# PI 38:5

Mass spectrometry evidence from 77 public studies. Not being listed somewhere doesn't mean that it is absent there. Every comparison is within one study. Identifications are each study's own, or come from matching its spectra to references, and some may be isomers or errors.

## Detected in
  blood plasma (Homo sapiens)  10 studies
  liver (Mus musculus)  7 studies
  blood plasma (Mus musculus)  6 studies
  blood serum (Homo sapiens)  4 studies
  kidney (Mus musculus)  4 studies
  skeletal muscle (Mus musculus)  4 studies
  brain (Mus musculus)  3 studies
  sciatic nerve (Mus musculus)  3 studies
  heart (Mus musculus)  3 studies
  blood serum (Mus musculus)  3 studies
  Huh-7 Lok cells (Homo sapiens)  2 studies
  small intestine (Mus musculus)  2 studies
  testis (Mus musculus)  2 studies
  white adipose tissue (Mus musculus)  2 studies
  blood plasma (Rattus norvegicus)  2 studies
  eggs (Aedes albopictus)  1 study
  blood plasma (Canis lupus familiaris)  1 study
  HEK293 cells (Homo sapiens)  1 study
  MDA-MB-468 cells (Homo sapiens)  1 study
  white adipose tissue (Homo sapiens)  1 study
  Huh7 cells (Homo sapiens)  1 study
  subcutaneous adipose tissue (Homo sapiens)  1 study
  GSC 8-11 cells (Homo sapiens)  1 study
  pancreatic cyst fluid (Homo sapiens)  1 study
  skeletal muscle (Homo sapiens)  1 study
  muscle (Homo sapiens)  1 study
  liver (Homo sapiens)  1 study
  BT-549 cells (Homo sapiens)  1 study
  cerebrospinal fluid (Homo sapiens)  1 study
  22Rv1 cells (Homo sapiens)  1 study
  BE(1)N cells (Homo sapiens)  1 study
  BE(2) cells (Homo sapiens)  1 study
  CHLA-122 cells (Homo sapiens)  1 study
  CHLA-136 cells (Homo sapiens)  1 study
  CHLA-15 cells (Homo sapiens)  1 study
  CHLA-20 cells (Homo sapiens)  1 study
  COG-N-144 cells (Homo sapiens)  1 study
  COG-N-145 cells (Homo sapiens)  1 study
  hepatocytes (Homo sapiens)  1 study
  umbilical cord blood plasma (Homo sapiens)  1 study
  cord blood plasma (Homo sapiens)  1 study
  brain organoids (Homo sapiens)  1 study
  HCT116 spheroids (Homo sapiens)  1 study
  HT-29 spheroids (Homo sapiens)  1 study
  A549-ACE2 cells (Homo sapiens)  1 study
  Hep3B cells (Homo sapiens)  1 study
  HT-1080 cells (Homo sapiens)  1 study
  juvenile whole animal (Metacarcinus magister)  1 study
  C2C12 cells (Mus musculus)  1 study
  adrenal gland (Mus musculus)  1 study
  brown adipose tissue (Mus musculus)  1 study
  ear skin (Mus musculus)  1 study
  eye (Mus musculus)  1 study
  retina (Mus musculus)  1 study
  dorsal root ganglion (Mus musculus)  1 study
  epididymal adipose tissue (Mus musculus)  1 study
  cerebral cortex (Mus musculus)  1 study
  RAW264.7 cells (Mus musculus)  1 study
  gastroesophageal junction (Mus musculus)  1 study
  colon (Mus musculus)  1 study
  lung (Mus musculus)  1 study
  pancreas (Mus musculus)  1 study
  spleen (Mus musculus)  1 study
  stomach (Mus musculus)  1 study
  entorhinal cortex (Mus musculus)  1 study
  primary visual cortex (Mus musculus)  1 study
  cortical neurons (Mus musculus)  1 study
  activated B cells (Mus musculus)  1 study
  CH12 cells (Mus musculus)  1 study
  lung airways (Mus musculus)  1 study
  spinal cord (Mus musculus)  1 study
  Neuro2A cells (Mus musculus)  1 study
  heart ventricle (Mus musculus)  1 study
  embryonic cerebral cortex (Mus musculus)  1 study
  embryonic brain hemisphere (Mus musculus)  1 study
  distal colon (Rattus norvegicus)  1 study
  colon (Rattus norvegicus)  1 study
  intestinal neoplasm (Rattus norvegicus)  1 study
  optic tectum (Xenopus laevis)  1 study

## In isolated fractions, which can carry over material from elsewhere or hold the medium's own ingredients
  corpus luteum, lipid droplets (Bos taurus)  1 study
  skeletal muscle, mitochondria (Homo sapiens)  1 study
  RAW264.7 cells, dense microsomes (Mus musculus)  1 study
  RAW264.7 cells, mitochondria (Mus musculus)  1 study
  RAW264.7 cells, nucleus (Mus musculus)  1 study
  RAW264.7 cells, plasma membrane (Mus musculus)  1 study
  skeletal muscle, mitochondria (Mus musculus)  1 study
  gastrocnemius muscle, mitochondria (Rattus norvegicus)  1 study
  kidney cortex, mitochondria (Rattus norvegicus)  1 study

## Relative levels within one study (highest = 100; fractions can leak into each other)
  Mus musculus: pancreas 100, liver 98, brain 66, spleen 49, down to white adipose tissue 13

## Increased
  in vitro LPS-activated splenic B cells from mice | dominant-negative Twinkle (K320E) vs Cre control | 1.7x (n=7)
  adipose tissue of wild-caught male Mozambique tilapia from Loskop Dam | pansteatitis vs healthy, in males | 7.9x (n=9)
  serum of adult male C57BL/6 mice | deoxycholic acid in drinking water vs plain water, both on high-fat diet | 1.6x (n=11)
  brown adipose tissue of 8-10 week old male C57BL/6J mice | Fads2 knockout vs wild type | 3.9x (n=3)
  colon of rats | fish oil vs control | 1.9x (n=3)
  distal colon of rats | fish oil vs no fish oil, without tumor | 2x (n=3)
  distal colon of rats | fish oil vs no fish oil, with tumor | 2.2x (n=3)
  human HCT 116 colorectal cancer spheroids | cerulenin (IC50, 48 h) vs control | 4.2x (n=5)
  kidney of 8-10 week old male C57BL/6J mice | Fads2 knockout vs wild type | 2.8x (n=3)
  liver of 8-10 week old male C57BL/6J mice | Fads2 knockout vs wild type | 2.6x (n=3)
  liver of male C57BL/6J mice | aged (112 weeks) vs young (8 weeks) | 1.5x (n=5)
  thioglycollate-elicited peritoneal macrophages of male mice | high cholesterol/high fat diet vs normal diet, both wild type | 1.7x (n=9)
  thioglycollate-elicited peritoneal macrophages of male mice | high cholesterol/high fat diet vs normal diet, both Ldlr knockout | 1.6x (n=9)
  tibialis anterior muscle of mice | mdx/mTR vs wild type | 1.9x (n=6)
  left supraspinatus muscle of rats | 30 days after rotator cuff tear vs before tear | 2.3x (n=5)

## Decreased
  plasma of 36-week-old non-obese diabetic (NOD) mice | diabetic (type 1 diabetes) vs non-diabetic | 3.7x (n=30)
  plasma of adult male Sprague-Dawley rats | albiflorin vs saline, in chronically stressed rats | 1.6x (n=8)
  blood plasma of fasted adult Beagle dogs in the prednisolone study | prednisolone (3 days) vs before treatment | 2.5x (n=8)
  blood plasma of fasted adult Beagle dogs in the tetracosactide study | tetracosactide (25 weeks) vs before treatment | 2.3x (n=6)
  blood plasma of B16F10 melanoma-bearing C57BL/6 mice | SCD inhibitor CAY10566 vs vehicle, both on low oleic acid diet | 1.9x (n=6)
  blood plasma of 26-week-old female mice | alkylglycerol diet vs standard chow, in dilated cardiomyopathy | 1.7x (n=7)
  blood plasma of 26-week-old female mice | alkylglycerol diet vs standard chow, in non-transgenic mice | 2x (n=11)
  blood plasma of 26-week-old male mice | alkylglycerol diet vs standard chow, in dilated cardiomyopathy | 2.2x (n=8)
  blood plasma of adult male FVB/NJ mice | streptozotocin-induced diabetes (16 weeks) vs non-diabetic vehicle | 2.3x (n=6)
  serum of Plp1-iCKO-Myrf mice | Sob-AM2 chow vs control chow in Cre-positive mice, 18 weeks after tamoxifen | 2.6x (n=8)
  heart of male Sprague-Dawley rats | ginseng total secondary saponins (200 mg/kg, 4 weeks) vs untreated, in myocardial ischemia model | 2.5x (n=6)
  human MDA-MB-468 breast cancer cells | 370 µM homocysteine for 24 h vs 100 µM methionine at 0 h | 1.7x (n=4)
  human MDA-MB-468 breast cancer cells | 370 µM homocysteine for 48 h vs 100 µM methionine at 0 h | 2.7x (n=4)
  spinal cord of Plp1-iCKO-Myrf mice | Cre-positive (Myrf loss) vs Cre-negative, 12 weeks after tamoxifen | 2.2x (n=5)
  spinal cord of Plp1-iCKO-Myrf mice | Cre-positive (Myrf loss) vs Cre-negative, 18 weeks after tamoxifen | 2x (n=8)
  spinal cord of Plp1-iCKO-Myrf mice | Cre-positive (Myrf loss) vs Cre-negative, 24 weeks after tamoxifen | 1.8x (n=3)

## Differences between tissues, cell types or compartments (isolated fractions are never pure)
  Mus musculus | white adipose tissue vs liver | 7.7x lower (n=3)